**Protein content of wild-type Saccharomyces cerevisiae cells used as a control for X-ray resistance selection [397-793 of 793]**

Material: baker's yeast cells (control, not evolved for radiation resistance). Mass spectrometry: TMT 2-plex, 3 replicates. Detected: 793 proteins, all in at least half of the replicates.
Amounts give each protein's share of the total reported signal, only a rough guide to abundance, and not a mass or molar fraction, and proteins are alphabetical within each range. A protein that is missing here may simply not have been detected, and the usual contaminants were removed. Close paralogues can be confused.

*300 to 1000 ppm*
  APA1 (Protein APA1)
  ARA1 (D-arabinose dehydrogenase [NAD(P)+] heavy chain)
  HSP78 (Heat shock protein 78, mitochondrial)
  HXT6 (High-affinity hexose transporter HXT6)
  NPL3 (Serine/arginine (SR)-type shuttling mRNA binding protein NPL3)
  PAC10 (Prefoldin subunit 3)
  RAS1 (Ras-like protein 1)
  RPS23A (Small ribosomal subunit protein uS12A)
  RPS8A (Small ribosomal subunit protein eS8A)
  SEC21 (Coatomer subunit gamma)
  SEC9 (Protein transport protein SEC9)
  TCP1 (T-complex protein 1 subunit alpha)
  TOM70 (Mitochondrial import receptor subunit TOM70)
  YMR027W (Damage-control phosphatase YMR027W)

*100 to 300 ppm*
  ADE1 (Phosphoribosylaminoimidazole-succinocarboxamide synthase)
  ADE12 (Adenylosuccinate synthetase)
  ADI1 (Acireductone dioxygenase)
  AHA1 (Hsp90 co-chaperone AHA1)
  AIM21 (Altered inheritance of mitochondria protein 21)
  AIM29 (Altered inheritance rate of mitochondria protein 29)
  AIM41 (Altered inheritance of mitochondria protein 41, mitochondrial)
  AKL1 (Serine/threonine-protein kinase AKL1)
  APT1 (Adenine phosphoribosyltransferase 1)
  ARC1 (tRNA-aminoacylation cofactor ARC1)
  ARC15 (Actin-related protein 2/3 complex subunit 5)
  ARL1 (ADP-ribosylation factor-like protein 1)
  ASN2 (Asparagine synthetase [glutamine-hydrolyzing] 2)
  ATP16 (ATP synthase subunit delta, mitochondrial)
  ATX1 (Copper chaperone ATX1)
  BMH2 (Protein BMH2)
  BUD21 (U3 small nucleolar RNA-associated protein 16)
  BUG1 (Binder of USO1 and GRH1 protein 1)
  CAM1 (Elongation factor 1-gamma 1)
  CBP3 (Protein CBP3, mitochondrial)
  CCT3 (T-complex protein 1 subunit gamma)
  CCT6 (T-complex protein 1 subunit zeta)
  CCT7 (T-complex protein 1 subunit eta)
  CHS5 (Chitin biosynthesis protein CHS5)
  CIT1 (Citrate synthase, mitochondrial)
  COX4 (Cytochrome c oxidase subunit 4, mitochondrial)
  CPA2 (Carbamoyl phosphate synthase arginine-specific large chain)
  CRN1 (Coronin-like protein)
  CRZ1 (Transcriptional regulator CRZ1)
  CTR1 (Copper transport protein CTR1)
  CUB1 (Cu(2+) suppressing and bleomycin sensitive protein 1)
  DAK1 (Dihydroxyacetone kinase 1)
  DLD3 (D-2-hydroxyglutarate--pyruvate transhydrogenase DLD3)
  DSE4 (Glucan endo-1,3-beta-D-glucosidase 1)
  DUG1 (Cys-Gly metallodipeptidase DUG1)
  EFM5 (Protein-lysine N-methyltransferase EFM5)
  ENP1 (Essential nuclear protein 1)
  ENT2 (Epsin-2)
  ERG1 (Squalene epoxidase ERG1)
  ERG13 (Hydroxymethylglutaryl-CoA synthase)
  ERG6 (Sterol 24-C-methyltransferase ERG6)
  ERV25 (Endoplasmic reticulum vesicle protein 25)
  FCY1 (Cytosine deaminase)
  FES1 (Hsp70 nucleotide exchange factor FES1)
  FIP1 (Pre-mRNA polyadenylation factor FIP1)
  FPR2 (Peptidyl-prolyl cis-trans isomerase FPR2)
  FPR3 (Peptidyl-prolyl cis-trans isomerase)
  FUM1 (Fumarate hydratase, mitochondrial)
  FUR1 (Uracil phosphoribosyltransferase)
  GAS1 (1,3-beta-glucanosyltransferase GAS1)
  GCD6 (Translation initiation factor eIF2B subunit epsilon)
  GIR2 (Protein GIR2)
  GIS2 (Zinc finger protein GIS2)
  GLG1 (Glycogenin-1)
  GLY1 (Low specificity L-threonine aldolase)
  GNA1 (Glucosamine 6-phosphate N-acetyltransferase)
  GPD1 (Glycerol-3-phosphate dehydrogenase [NAD(+)] 1)
  GPP2 (Glycerol-1-phosphate phosphohydrolase 2)
  GRE2 (NADPH-dependent methylglyoxal reductase GRE2)
  GRX5 (Monothiol glutaredoxin-5, mitochondrial)
  HCH1 (Hsp90 co-chaperone HCH1)
  HHF1 (Histone H4)
  HIS4 (Histidine biosynthesis trifunctional protein)
  HIS6 (1-(5-phosphoribosyl)-5-[(5-phosphoribosylamino)methylideneamino] imidazole-4-carboxamide isomerase)
  HOM6 (Homoserine dehydrogenase)
  HPT1 (Hypoxanthine-guanine phosphoribosyltransferase)
  HSP42 (Heat shock protein 42)
  HYR1 (Glutathione peroxidase-like peroxiredoxin HYR1)
  IDH2 (Isocitrate dehydrogenase [NAD] subunit 2, mitochondrial)
  ILS1 (Isoleucine--tRNA ligase, cytoplasmic)
  INM1 (Inositol monophosphatase 1)
  KRE2 (Glycolipid 2-alpha-mannosyltransferase)
  LSB3 (LAS seventeen-binding protein 3)
  LYS20 (Homocitrate synthase, cytosolic isozyme)
  LYS4 (Homoaconitase, mitochondrial)
  MDG1 (Signal transduction protein MDG1)
  MDH1 (Malate dehydrogenase, mitochondrial)
  MDM35 (Mitochondrial distribution and morphology protein 35)
  MES1 (Methionine--tRNA ligase, cytoplasmic)
  MET6 (5-methyltetrahydropteroyltriglutamate--homocysteine methyltransferase)
  MIX14 (Mitochondrial intermembrane space cysteine motif-containing protein MIX14)
  MMS2 (Ubiquitin-conjugating enzyme variant MMS2)
  MOG1 (Nuclear import protein MOG1)
  MPM1 (Mitochondrial peculiar membrane protein 1)
  MRP21 (Small ribosomal subunit protein bS21m)
  MTC1 (Maintenance of telomere capping protein 1)
  MVD1 (Diphosphomevalonate decarboxylase)
  NBR9 (Endonuclease NBR9)
  NFU1 (NifU-like protein, mitochondrial)
  NIP1 (Eukaryotic translation initiation factor 3 subunit C)
  NOP13 (Nucleolar protein 13)
  NOP58 (Nucleolar protein 58)
  NOP7 (Pescadillo homolog)
  NSP1 (Nucleoporin NSP1)
  NUG1 (Nuclear GTP-binding protein NUG1)
  NUP2 (Nucleoporin NUP2)
  OM45 (Mitochondrial outer membrane protein OM45)
  PAT1 (Deadenylation-dependent mRNA-decapping factor PAT1)
  PEP4 (Saccharopepsin)
  PET10 (Protein PET10)
  PEX19 (Peroxisomal membrane protein import receptor PEX19)
  PIN3 ([PSI+] inducibility protein 3)
  PNC1 (Nicotinamidase)
  POB3 (FACT complex subunit POB3)
  PRO2 (Gamma-glutamyl phosphate reductase)
  PSP2 (Protein PSP2)
  PST1 (Cell wall mannoprotein PST1)
  QCR2 (Cytochrome b-c1 complex subunit 2, mitochondrial)
  RIP1 (Cytochrome b-c1 complex subunit Rieske, mitochondrial)
  RIX1 (Pre-rRNA-processing protein RIX1)
  RNR1 (Ribonucleoside-diphosphate reductase large chain 1)
  RPL11B (Large ribosomal subunit protein uL5B)
  RPL16B (Large ribosomal subunit protein uL13B)
  RPL18A (Large ribosomal subunit protein eL18A)
  RPL21A (Large ribosomal subunit protein eL21A)
  RPL27A (Large ribosomal subunit protein eL27A)
  RPL28 (Large ribosomal subunit protein uL15)
  RPL3 (Large ribosomal subunit protein uL3)
  RPL30 (Large ribosomal subunit protein eL30)
  RPL32 (Large ribosomal subunit protein eL32)
  RPL9A (Large ribosomal subunit protein uL6A)
  RPN12 (26S proteasome regulatory subunit RPN12)
  RPN3 (26S proteasome regulatory subunit RPN3)
  RPN5 (26S proteasome regulatory subunit RPN5)
  RPS13 (Small ribosomal subunit protein uS15)
  RPS20 (Small ribosomal subunit protein uS10)
  RPT2 (26S proteasome regulatory subunit 4 homolog)
  RRP5 (rRNA biogenesis protein RRP5)
  RSA3 (Ribosome assembly protein 3)
  RSM25 (Small ribosomal subunit protein mS23)
  RUB1 (NEDD8-like protein RUB1)
  RVS161 (Reduced viability upon starvation protein 161)
  SAC6 (Fimbrin)
  SAR1 (Small COPII coat GTPase SAR1)
  SEC14 (SEC14 cytosolic factor)
  SEC17 (Alpha-soluble NSF attachment protein)
  SEC31 (Protein transport protein SEC31)
  SEC7 (ADP-ribosylation factor guanine nucleotide-exchange factor SEC7)
  SEM1 (26S proteasome complex subunit SEM1)
  SER2 (Phosphoserine phosphatase)
  SKP1 (Suppressor of kinetochore protein 1)
  SLA1 (Actin cytoskeleton-regulatory complex protein SLA1)
  SPE4 (Spermine synthase SPE4)
  SPF1 (Endoplasmic reticulum transmembrane helix translocase)
  SPN1 (Transcription factor SPN1)
  SRP40 (Suppressor protein SRP40)
  SSB1 (Ribosome-associated molecular chaperone SSB1)
  SSB2 (Ribosome-associated molecular chaperone SSB2)
  SSS1 (Protein transport protein SSS1)
  TAF14 (Transcription initiation factor TFIID subunit 14)
  TCB1 (Tricalbin-1)
  TEF4 (Elongation factor 1-gamma 2)
  THO1 (Protein THO1)
  TIF5 (Eukaryotic translation initiation factor 5)
  TIM11 (ATP synthase subunit e, mitochondrial)
  TMA22 (Translation machinery-associated protein 22)
  TOA1 (Transcription initiation factor IIA large subunit)
  TOA2 (Transcription initiation factor IIA subunit 2)
  TOM20 (Mitochondrial import receptor subunit TOM20)
  TRM112 (Multifunctional methyltransferase subunit TRM112)
  TRR1 (Thioredoxin reductase 1)
  TUB2 (Tubulin beta chain)
  UBA1 (Ubiquitin-activating enzyme E1 1)
  UGP1 (UTP--glucose-1-phosphate uridylyltransferase)
  UIP4 (ULP1-interacting protein 4)
  URA5 (Orotate phosphoribosyltransferase 1)
  VMA13 (V-type proton ATPase subunit H)
  VMA5 (V-type proton ATPase subunit C)
  VMA6 (V-type proton ATPase subunit d)
  VMA7 (V-type proton ATPase subunit F)
  VPS5 (Vacuolar protein sorting-associated protein 5)
  YBL036C (Pyridoxal phosphate homeostasis protein)
  YCR051W (Ankyrin repeat-containing protein YCR051W)
  YDJ1 (Mitochondrial protein import protein MAS5)
  YGR130C (Uncharacterized protein YGR130C)
  YJL055W (LOG family protein YJL055W)
  YKL063C (Uncharacterized protein YKL063C)
  YKT6 (Synaptobrevin homolog YKT6)
  YMR074C (Uncharacterized protein YMR074C)
  YNL035C (Uncharacterized WD repeat-containing protein YNL035C)
  YPD1 (Phosphorelay intermediate protein YPD1)
  YPT31 (GTP-binding protein YPT31/YPT8)
  ZTA1 (Probable quinone oxidoreductase)

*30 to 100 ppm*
  AAP1 (Alanine/arginine aminopeptidase)
  ABP140 (tRNA(Thr) (cytosine(32)-N(3))-methyltransferase)
  ADE13 (Adenylosuccinate lyase)
  ADE6 (Phosphoribosylformylglycinamidine synthase)
  APL5 (AP-3 complex subunit delta)
  ARB1 (ABC transporter ATP-binding protein ARB1)
  ARE2 (Sterol O-acyltransferase 2)
  ARF2 (ADP-ribosylation factor 2)
  ARG1 (Argininosuccinate synthase)
  ARO7 (Chorismate mutase)
  ARP2 (Actin-related protein 2)
  ASG1 (Activator of stress genes 1)
  ATP3 (ATP synthase subunit gamma, mitochondrial)
  BET3 (Trafficking protein particle complex subunit BET3)
  CAP1 (F-actin-capping protein subunit alpha)
  CAP2 (F-actin-capping protein subunit beta)
  CAR1 (Arginase)
  CCT8 (T-complex protein 1 subunit theta)
  CET1 (mRNA-capping enzyme subunit beta)
  CIR1 (Probable electron transfer flavoprotein subunit beta)
  CNS1 (Hsp70/Hsp90 co-chaperone CNS1)
  COR1 (Cytochrome b-c1 complex subunit 1, mitochondrial)
  CWH41 (Mannosyl-oligosaccharide glucosidase)
  CYC8 (General transcriptional corepressor CYC8)
  DBP2 (ATP-dependent RNA helicase DBP2)
  DED1 (ATP-dependent RNA helicase DED1)
  DOG2 (2-deoxyglucose-6-phosphate phosphatase 2)
  DPM1 (Dolichol-phosphate mannosyltransferase)
  DRS1 (ATP-dependent RNA helicase DRS1)
  DUT1 (Deoxyuridine 5'-triphosphate nucleotidohydrolase)
  EMI2 (Putative glucokinase-2)
  ENT1 (Epsin-1)
  ERP2 (Protein ERP2)
  ETT1 (Enhancer of translation termination 1)
  FAP7 (Adenylate kinase isoenzyme 6 homolog FAP7)
  FHL1 (Pre-rRNA-processing protein FHL1)
  FRS1 (Phenylalanine--tRNA ligase beta subunit)
  FUN12 (Eukaryotic translation initiation factor 5B)
  GCD11 (Eukaryotic translation initiation factor 2 subunit gamma)
  GET3 (ATPase GET3)
  GET4 (Golgi to ER traffic protein 4)
  GLO2 (Hydroxyacylglutathione hydrolase, cytoplasmic isozyme)
  GLO3 (ADP-ribosylation factor GTPase-activating protein GLO3)
  GOR1 (Glyoxylate reductase 1)
  GPH1 (Glycogen phosphorylase)
  GSP2 (GTP-binding nuclear protein GSP2/CNR2)
  GUA1 (GMP synthase [glutamine-hydrolyzing])
  HHT1 (Histone H3)
  HIS2 (Histidinol-phosphatase)
  HIS7 (Imidazole glycerol phosphate synthase hisHF)
  HOM2 (Aspartate-semialdehyde dehydrogenase)
  HOM3 (Aspartokinase)
  HRB1 (Serine/arginine (SR)-type shuttling mRNA binding protein HRB1)
  IES1 (Ino eighty subunit 1)
  ILV2 (Acetolactate synthase catalytic subunit, mitochondrial)
  ILV6 (Acetolactate synthase small subunit, mitochondrial)
  KEL1 (Kelch repeat-containing protein 1)
  KRR1 (KRR1 small subunit processome component)
  KRS1 (Lysine--tRNA ligase, cytoplasmic)
  LEU2 (3-isopropylmalate dehydrogenase)
  LEU4 (2-isopropylmalate synthase)
  LHP1 (La protein homolog)
  MEF1 (Elongation factor G, mitochondrial)
  MIC19 (MICOS complex subunit MIC19)
  MID2 (Cell wall integrity sensor MID2)
  MIR1 (Mitochondrial phosphate carrier protein)
  MLC2 (Myosin light chain 2)
  MPP10 (U3 small nucleolar RNA-associated protein MPP10)
  MRN1 (RNA-binding protein MRN1)
  NAB3 (Nuclear polyadenylated RNA-binding protein 3)
  NAP1 (Nucleosome assembly protein)
  NCL1 (Multisite-specific tRNA:(cytosine-C(5))-methyltransferase)
  NCP1 (NADPH--cytochrome P450 reductase)
  NDE1 (External NADH-ubiquinone oxidoreductase 1, mitochondrial)
  NHP10 (Non-histone protein 10)
  NOP12 (Nucleolar protein 12)
  NOP56 (Nucleolar protein 56)
  NQM1 (Transaldolase NQM1)
  NUP159 (Nucleoporin NUP159)
  OYE3 (NADPH dehydrogenase 3)
  PAN6 (Pantoate--beta-alanine ligase)
  PCM1 (Phosphoacetylglucosamine mutase)
  PHB2 (Prohibitin-2)
  PMT1 (Dolichyl-phosphate-mannose--protein mannosyltransferase 1)
  PRC1 (Carboxypeptidase Y)
  PRE6 (Proteasome subunit alpha type-4)
  PRO3 (Pyrroline-5-carboxylate reductase)
  PRT1 (Eukaryotic translation initiation factor 3 subunit B)
  PUB1 (Nuclear and cytoplasmic polyadenylated RNA-binding protein PUB1)
  PWP1 (Periodic tryptophan protein 1)
  RCN2 (Regulator of calcineurin 2)
  RDL2 (Thiosulfate sulfurtransferase RDL2, mitochondrial)
  REG1 (Resistance to glucose repression protein 1)
  RFA3 (Replication factor A protein 3)
  RHO1 (GTP-binding protein RHO1)
  RIB5 (Riboflavin synthase)
  RIM1 (Single-stranded DNA-binding protein RIM1, mitochondrial)
  RPC11 (DNA-directed RNA polymerase III subunit RPC10)
  RPC40 (DNA-directed RNA polymerases I and III subunit RPAC1)
  RPG1 (Eukaryotic translation initiation factor 3 subunit A)
  RPL15A (Large ribosomal subunit protein eL15A)
  RPL20A (Large ribosomal subunit protein eL20A)
  RPL6B (Large ribosomal subunit protein eL6B)
  RPN1 (26S proteasome regulatory subunit RPN1)
  RPN11 (Ubiquitin carboxyl-terminal hydrolase RPN11)
  RPN8 (26S proteasome regulatory subunit RPN8)
  RPN9 (26S proteasome regulatory subunit RPN9)
  RPO26 (DNA-directed RNA polymerases I, II, and III subunit RPABC2)
  RPS22B (Small ribosomal subunit protein uS8B)
  RPS26A (Small ribosomal subunit protein eS26A)
  RPT1 (26S proteasome regulatory subunit 7 homolog)
  RPT3 (26S proteasome regulatory subunit 6B homolog)
  RSR1 (Ras-related protein RSR1)
  SEC28 (Coatomer subunit epsilon)
  SER1 (Phosphoserine aminotransferase)
  SGN1 (RNA-binding protein SGN1)
  SIS2 (Phosphopantothenoylcysteine decarboxylase subunit SIS2)
  SLA2 (Protein SLA2)
  SLG1 (Protein SLG1)
  SLK19 (Kinetochore protein SLK19)
  SOL4 (6-phosphogluconolactonase 4)
  SPT5 (Transcription elongation factor SPT5)
  SPT6 (Transcription elongation factor SPT6)
  SPT8 (SAGA complex subunit SPT8)
  SQT1 (Ribosome assembly protein SQT1)
  SUI1 (Eukaryotic translation initiation factor eIF-1)
  SUI3 (Eukaryotic translation initiation factor 2 subunit beta)
  SUP45 (Eukaryotic peptide chain release factor subunit 1)
  SUS1 (SAGA complex subunit SUS1)
  TFA1 (Transcription initiation factor IIE subunit alpha)
  TKL1 (Transketolase 1)
  TLG1 (t-SNARE affecting a late Golgi compartment protein 1)
  TMA10 (Translation machinery-associated protein 10)
  TOS1 (Probable circularly permuted 1,3-beta-glucanase TOS1)
  TPD3 (Protein phosphatase PP2A regulatory subunit A)
  TPK1 (cAMP-dependent protein kinase type 1)
  TPO3 (Polyamine transporter 3)
  TRP2 (Anthranilate synthase component 1)
  TYS1 (Tyrosine--tRNA ligase, cytoplasmic)
  UBA2 (Ubiquitin-activating enzyme E1-like)
  UBP6 (Ubiquitin carboxyl-terminal hydrolase 6)
  UFD1 (Ubiquitin fusion degradation protein 1)
  URA4 (Dihydroorotase)
  URA6 (Uridylate kinase)
  UTP22 (U3 small nucleolar RNA-associated protein 22)
  VPS1 (Vacuolar protein sorting-associated protein 1)
  VPS21 (Vacuolar protein sorting-associated protein 21)
  VPS4 (Vacuolar protein sorting-associated protein 4)
  VTC2 (Vacuolar transporter chaperone complex subunit 2)
  YBT1 (ATP-dependent bile acid permease)
  YCF1 (Metal resistance protein YCF1)
  YDL086W (Putative carboxymethylenebutenolidase)
  YDR341C (Arginine--tRNA ligase, cytoplasmic)
  YKL069W (Free methionine-R-sulfoxide reductase)
  YLH47 (LETM1 domain-containing protein YLH47, mitochondrial)
  YRB2 (Ran-specific GTPase-activating protein 2)

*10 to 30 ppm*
  ADE4 (Amidophosphoribosyltransferase)
  ADE8 (Phosphoribosylglycinamide formyltransferase)
  APL2 (AP-1 complex subunit beta-1)
  BNA1 (3-hydroxyanthranilate 3,4-dioxygenase)
  BTN2 (Protein BTN2)
  CHS1 (Chitin synthase 1)
  COG2 (Conserved oligomeric Golgi complex subunit 2)
  DLD2 (D-2-hydroxyglutarate--pyruvate transhydrogenase DLD2)
  EMC1 (ER membrane protein complex subunit 1)
  GIM5 (Prefoldin subunit 5)
  GLC3 (1,4-alpha-glucan-branching enzyme)
  GYL1 (Probable GTPase-activating protein GYL1)
  HEK2 (Heterogeneous nuclear rnp K-like protein 2)
  MAK21 (Ribosome biogenesis protein MAK21)
  MCM3 (DNA replication licensing factor MCM3)
  MED4 (Mediator of RNA polymerase II transcription subunit 4)
  MHP1 (MAP-homologous protein 1)
  MRI1 (Methylthioribose-1-phosphate isomerase)
  NAS6 (Probable 26S proteasome regulatory subunit p28)
  NOP1 (rRNA 2'-O-methyltransferase fibrillarin)
  PAF1 (RNA polymerase II-associated protein 1)
  PCK1 (Phosphoenolpyruvate carboxykinase (ATP))
  PPH22 (Serine/threonine-protein phosphatase PP2A-2 catalytic subunit)
  PRD1 (Saccharolysin)
  PRX1 (Peroxiredoxin PRX1, mitochondrial)
  RFA1 (Replication factor A protein 1)
  RKI1 (Ribose-5-phosphate isomerase)
  RPA14 (DNA-directed RNA polymerase I subunit RPA14)
  RPC31 (DNA-directed RNA polymerase III subunit RPC7)
  SFA1 (S-(hydroxymethyl)glutathione dehydrogenase)
  SIP2 (SNF1 protein kinase subunit beta-2)
  SSD1 (Protein SSD1)
  SSO1 (Protein SSO1)
  TUB1 (Tubulin alpha-1 chain)
  UBX5 (UBX domain-containing protein 5)
  VIP1 (Inositol hexakisphosphate and diphosphoinositol-pentakisphosphate kinase)
  VPS74 (Vacuolar protein sorting-associated protein 74)
  YML108W (Uncharacterized protein YML108W)
  YMR295C (Uncharacterized protein YMR295C)
  YMR315W (Uncharacterized protein YMR315W)

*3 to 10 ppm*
  REX2 (Oligoribonuclease, mitochondrial)
  SAP155 (SIT4-associating protein SAP155)
  TSL1 (Trehalose synthase complex regulatory subunit TSL1)
  YCK2 (Casein kinase I homolog 2)